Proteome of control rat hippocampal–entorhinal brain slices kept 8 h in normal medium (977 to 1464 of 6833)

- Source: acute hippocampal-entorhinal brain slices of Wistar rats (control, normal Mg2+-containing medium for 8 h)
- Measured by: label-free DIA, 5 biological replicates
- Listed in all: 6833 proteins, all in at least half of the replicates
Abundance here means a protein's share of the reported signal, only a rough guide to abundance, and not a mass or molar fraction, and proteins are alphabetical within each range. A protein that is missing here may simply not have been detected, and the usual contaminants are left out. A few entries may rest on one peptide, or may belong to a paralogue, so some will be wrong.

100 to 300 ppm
Gene name	Accession
6430548M08Rikl	D4A3C2
A0A096MKE2	A0A096MKE2
A0A8I5ZKQ1	A0A8I5ZKQ1
A0A8I5ZM12	A0A8I5ZM12
A0A8I5ZNE7	A0A8I5ZNE7
A0A8I5ZRC2	A0A8I5ZRC2
A0A8I5ZTB8	A0A8I5ZTB8
A0A8I5ZWD7	A0A8I5ZWD7
A0A8I6A287	A0A8I6A287
A0A8I6A2B3	A0A8I6A2B3
A0A8I6A5Y0	A0A8I6A5Y0
A0A8I6A880	A0A8I6A880
A0A8I6AI37	A0A8I6AI37
A0A8I6ANC4	A0A8I6ANC4
A0A8I6AQG5	A0A8I6AQG5
A0A8I6GJ67	A0A8I6GJ67
AABR07016623.1	D3ZEI0
Abr	A0A0G2JTR4
Acad9	B1WC61
Actbl2	D3ZRN3
Actn1	Q9Z1P2
Acy1a	Q6AYS7
Adap1	Q9QUI9
Add3	Q62847
Adh5	P12711
Adk	Q64640
Adrm1	Q9JMB5
Agk	D3Z9L0
Agl	D4AEH9
Ahnak	A0A0G2JUA5
Ak4	Q9WUS0
Ak5	M0R7U1
Alcam	O35112
Aldh1b1	Q66HF8
Aldh2	P11884
Aldh3a2	P30839
Anks1b	P0C6S7
Anp32b	Q9EST6
Anxa11	F7FLB7
Ap3d1	B5DFK6
Ap3m2	P53678
Apeh	P13676
Apoe	P02650
Aprt	P36972
Arl6ip5	Q9ES40
Arl8b	Q66HA6
Atad3a	Q3KRE0
Atp2b3	Q64568
B1WBY5	B1WBY5
Bckdhb	P35738
Bend7	F1M8D4
Blvra	P46844
Bpnt1	Q9Z1N4
Cacybp	Q6AYK6
Capn2	Q07009
Capns1	Q64537
Caskin1	Q8VHK2
Ccdc141	D3ZEY0
Ccdc8	P62521
Cd200	P04218
Cdc37	Q63692
Cds2	Q91XU8
Celf2	Q792H5
Chmp4b	A0A8I5ZP83
Clasp2	Q99JD4
Clic4	Q9Z0W7
Clip2	O55156
Col1a2	P02466
Comtd1	D3ZM21
Copa	A0A8I5ZNF1
Coro2b	F1LMV9
Cpe	P15087
Cpne7	H1UBN0
Cpt1a	P32198
Csnk2b	P67874
Cstb	P01041
Ctnna1	Q5U302
Ctnna2	A0A0G2JYF7
Ctsb	P00787
Cul3	B5DF89
Cyb5r1	Q5EB81
D3ZJ08	D3ZJ08
Dab2ip	Q6P730
Dars1	P15178
Dbnl	Q9JHL4
Dctn3	A0A8I5YB95
Ddah2	Q6MG60
Ddost	Q641Y0
Ddx1	Q641Y8
Ddx39b	Q63413
Dgki	F1MAB7
Dlg3	Q62936
Dmtn	A0A8I5ZXT2
Dnm3	Q08877
Dnpep	A0A8I6A8L3
Dusp3	A0A8I6AF61
Dync1i1	Q63100
Dync1li2	Q62698
Dynlrb1	P62628
Eif4a2	Q5RKI1
Eif4g3	A0A8I6AMY8
Elavl1	B5DF91
Endod1	D3ZIP8
Enoph1	Q5PPH0
Ensa	P60841
Eogt	Q5NDL0
Epha5	P54757
Erc1	Q811U3
Etfa	P13803
Etfdh	Q6UPE1
Fam120c	A0A8I6A052
Farsb	Q68FT7
Fau	P62864
Fbxo2	A0A8I6A9Y7
Fbxo41	A0A0G2K9A9
Flot1	Q9Z1E1
Fry	A0A096MKB4
Fth1-ps5	A0A8I5ZU81
Fus	Q5PQK2
Fxyd6	Q91XV6
Fxyd7	P59649
Fyn	Q62844
G3V881	G3V881
G6pdx	P05370
Gabarapl2	P60522
Gabbr1	Q9Z0U4
Gabra1	P62813
Gabrb2	P63138
Gabrg2	P18508
Ganab	D3ZAN3
Gars1	Q5I0G4
Gdap1l1	B4F774
Gja1	P08050
Glrx3	Q9JLZ1
GLTP	B0BNM9
Gmps	Q4V7C6
Gnas	P63095
Gnb5	P62882
Gng12	A0A8I6GAY3
Gng2	Q45QK6
Gng3	G3V8K2
Gpr37l1	Q9QYC5
Gps1	P97834
Gpx4	P36970
Gria1	P19490
Gria3	P19492
Grm2	P31421
Gsk3b	P18266
Gsn	Q68FP1
Gstt3	A0A8I5ZLR0
H2az1	P0C0S7
Hagh	O35952
Hebp1	B4F7C7
Hepacam	A0A8I6B3X3
Herc1	A0A0G2JTT6
Hibadh	P29266
Hint2	D4AB01
Hnrnpa0	F1M3H8
Hnrnpab	O88311
Hnrnpl	F1LQ48
Hnrnpul2	D4ABT8
Hp1bp3	Q6P747
Hsd17b4	P97852
Hsdl1	Q4V8B7
Hsp90aa1-ps16	A0A8I5ZQP6
Hspa12b	D3ZVM5
Hyou1	Q63617
Iah1	Q711G3
Iars2	A0A0G2K261
Inpp4a	Q62784
Iqsec1	A0A0G2JUG7
Iqsec2	A0A8I6GKX8
Irgq	A0A8I5ZUT2
Itpka	P17105
Kpna3	A0A8I5ZWC6
Kyat3	Q58FK9
Lamc1	F1MAA7
Lin7c	Q792I0
Lmna	P48679
Lonp1	Q924S5
Lrch1	A0A8I6AAA9
Lrpprc	Q5SGE0
Lrrc57	Q5FVI3
Lrrc59	Q5RJR8
Lxn	Q64361
Madd	O08873
Map2k4	S4VP54
Mapre2	Q3B8Q0
Mars1	A0A8I5ZKR4
Matr3	P43244
Mcu	A0A0G2K059
Mgll	Q8R431
Mpc1	P63031
Mpc2	P38718
Mstn	O35312
Mt-nd4	P05508
Mtch1	B0BN30
Mthfd1	P27653
Mtpn	P62775
Nans	A0A8I6GKW3
Nap1l4	Q5U2Z3
Nceh1	B2GV54
Ndufa6	D4A3V2
Ndufb1	P0DN35
Ndufb3	A0A8I5Y9A4
Ndufv3	Q6PCU8
Nit1	Q7TQ94
Nlgn2	Q62888
Nlgn3	Q62889
Nono	Q5FVM4
Nop58	Q9QZ86
Nptx1	P47971
Nsfl1c	O35987
Nudt3	Q566C7
Ogfod3	Q5M843
Ogt	P56558
Olfm1	Q62609
Osbpl1a	Q8K4M9
P4hb	P04785
Pa2g4	Q6AYD3
Pacs1	O88588
Pals2	A0A0G2K4N7
Pcdh1	A0A0G2K6T9
Pclo	Q9JKS6
Pepd	Q5I0D7
Pfkl	P30835
Pgd	P85968
Pgls	P85971
Pgm1	P38652
Pgrmc2	Q5XIU9
Phactr1	P62024
Pip4k2b	O88377
Pip5k1c	Q5I6B8
Pithd1	A0A8I6AJ04
Pitpnm1	Q5U2N3
Pls3	Q63598
Plxna1	A0A8I6AGW9
Ppm1h	Q5M821
Ppme1	Q4FZT2
Ppp1r1b	Q6J4I0
Ppp1r9b	O35274
Ppp3cc	E2CWF0
Prep	O70196
Prkar1a	P09456
Prkar1b	P81377
Prkca	P05696
Prnp	P13852
Prpsap2	O08618
Psma3	P18422
Psma5	P34064
Psmb2	P40307
Psmb4	P34067
Psmb5	P28075
Psmb6	P28073
Psmc1	P62193
Psmc2	Q63347
Psmc6	G3V6W6
Psmd1	O88761
Psmd11	F1LMZ8
Psmd12	Q5XIC6
Psmd2	Q4FZT9
Pspc1	Q4KLH4
Ptprs	Q64605
Q4V8E2	Q4V8E2
Q62657	Q62657
Q63330	Q63330
Q6P769	Q6P769
Q6PDV6	Q6PDV6
Q6PW39	Q6PW39
Rab21	Q6AXT5
Rab35	Q5U316
Rab4b	P51146
Rab5b	A1L1J8
Rab5c	B0BNK1
Rabggta	Q08602
Rad23b	Q4KMA2
Rap2b	P61227
Rdx	E9PT65
Reep2	A0A0G2K1L5
Rhog	Q32PX6
Rims1	Q9JIR4
Rnh1	P29315
Rpl10a	P62907
Rpl12	P23358
Rpl23	P62832
Rpl23a	P62752
Rpl24	P83732
Rpl28	P17702
Rpl3	P21531
Rpl35	P17078
Rpl35a	P04646
Rpl36a	P83883
Rpl38	P63174
Rpn1	P07153
Rps17	P04644
Rps21	P05765
Rps23	P62268
Rps28	P62859
Rps5	P24050
Rras2	Q5BJU0
S100a6	P05964
Sar1b	Q5HZY2
Sars1	Q6P799
Scamp1	P56603
Scg2	P10362
Scn2b	P54900
Sec22b	Q4KM74
Sec23a	B5DFC3
Septin4	A0A096MJN4
Sgta	O70593
Sh3bgrl2	A0A0G2K8I0
Shmt2	Q5U3Z7
Slc12a2	E9PTX9
Slc25a1	P32089
Slc27a1	P97849
Slc4a4	Q9JI66
Slc4a5	Q6RI88
Slc5a7	Q9JMD7
Smap1	A0A8I6AHW7
Snd1	Q66X93
Snx3	Q5U211
Src	Q9WUD9
Srsf2	Q6PDU1
Srsf7	A0A8I6AFZ5
Stt3b	B2RYD7
Stx7	O70257
Stxbp5	Q9WU70
Sub1	Q63396
Sugt1	B0BN85
Syncrip	Q7TP47
Synpr	P22831
Syt12	P97610
Syt2	P29101
Syt4	P50232
Tbc1d24	A0A0G2K5B0
Tbcb	Q1RP74
Tecr	Q64232
Them4	Q566R0
Tmod1	P70567
Tmx1	A0A8I6A1Z5
Tollip	A2RUW1
Top2b	A0A8I5Y7L4
Tpp2	Q64560
Tprg1l	A8WCF8
Trappc2l	B2RYU6
Trappc3	Q5U1Z2
Tspan2	Q9JJW1
Ttpa	P41034
Twf1	Q5RJR2
Txnrd2	Q9Z0J5
Ube2e3	F7F5A1
Ube2k	A0A8I6A356
Ubqln2	D4AA63
Ufm1	Q5BJP3
Ugp2	A0A0G2K542
Vamp1	Q63666
Vat1l	M0R3N4
Vps26b	B1WBS4
Wars1	Q6P7B0
Wdr37	A0A8I6AE33
Wdr45	Q5U2Y0
Wfs1	E9PT53
Ykt6	Q5EGY4

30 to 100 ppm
Gene	Accession
1700012B07Rikl	D3ZY08
A0A0G2KA82	A0A0G2KA82
A0A8I5ZR44	A0A8I5ZR44
A0A8I5ZR58	A0A8I5ZR58
A0A8I6A2W7	A0A8I6A2W7
A0A8L2UK94	A0A8L2UK94
Actr10	A0A8I6GBD2
Acyp1	A0A0G2K899
Agap3	A0A8I5Y9H3
Agpat1	F7EQT9
Agpat4	Q924S1
Aifm1	Q9JM53
Alg2	G3V6U3
Ap1m1	Q32Q06
Arf6	P62332
Arfgap1	Q62848
Arhgap1	A0A0G2JYR5
Arrb1	P29066
Atp5mc1/Atp5mc2/Atp5mc3	Q06645
Atp6v0a2	Q2I6B1
Banf1	Q9R1T1
C2cd2l	F7EUW3
Cab39	A0A0G2JZH0
Cacna2d2	Q8CFG6
Cacna2d3	Q8CFG5
Cbs	P32232
Cdipt	P70500
Cdk5rap2	Q9JLH5
Chchd3	A0A8I6AD55
Chchd6	D4A7N1
Chd1	D4AAG9
Cnksr2	Q9Z1T4
Cnn3	P37397
Coasy	Q5XIA5
Copb2	O35142
Coro1b	O89046
Cox6a1	P10818
Cse1l	D3ZPR0
Cttnbp2	Q2IBD4
Cul1	A0A8I5Y0H0
Cyld	Q66H62
Cyth1	P97694
Dnaja3	A0A0G2K5E4
Dpp3	O55096
Dst	A0A8I5ZQD4
Eif2s1	P68101
Eri3	B2RZA2
Fam162a	Q4QQV3
Git1	Q9Z272
Gna13	Q6Q7Y5
Golga4	Q5U4E6
Grip2	Q9WTW1
Gsk3a	P18265
Hmgb1	P63159
Hnrnpf	Q794E4
Hsd17b12	Q6P7R8
Jup	Q6P0K8
Kars1	Q5XIM7
Kgd4	A0A8I5ZV77
Khsrp	Q99PF5
Lin7b	Q9Z252
Maob	P19643
Mras	P97538
Naxe	B0BNM1
Ncs1	P62168
Ndrg4	Q9Z2L9
Nudc	Q63525
Numbl	A1L1I3
Ociad1	Q5XIG4
Pck2	F1LQJ7
Pdcd10	Q6NX65
Pdcd6ip	Q9QZA2
Pgam5	Q562B5
Pgp	D3ZDK7
Plcxd3	D4A1H2
Polr2a	D4A5A6
Ppp2r5e	A0A8I5ZMG6
Ppp4c	Q5BJ92
Ppp5c	P53042
Ppt1	P45479
Prrt1	Q6MG82
Psmb3	P40112
Psmb7	Q9JHW0
Psmd13	B0BN93
Psmd8	F1LMQ3
Q5JCS7	Q5JCS7
Q5XIG9	Q5XIG9
Rpl10	Q6PDV7
Rpl9	P17077
Rpn2	P25235
Rps27	Q71TY3
S1pr1	P48303
Sbf1	M0RAP5
Scp2	P11915
Sdhc	Q641Z9
Shisa4	A0MV40
Slc25a20	P97521
Slc4a10	Q80ZA5
Slit3	O88280
Smchd1	D4AAG8
Smpd3	O35049
Snph	B5DF41
Srsf4	G3V798
Stub1	A6HD62
Stx12	G3V7P1
Sumo2	P61959
Syt7	Q62747
Szt2	D3ZUQ8
Tars1	Q5XHY5
Tfg	Q6AYR1
Timm50	A0A8I6ACU9
Tm9sf1	Q66HF2
Tmem11	B0BN86
Tmem259	F1LPC5
Tmem30a	Q6AY41
Tomm20	Q62760
Tomm40	Q75Q40
Tpm4	P09495
Tppp3	Q5PPN5
Twf2	A0A8I6A2H9
Uba3	Q99MI7
Vps52	O55166
Wdr47	G3V9M3
Wdr48	A0A8I6AA52
Yars1	Q4KM49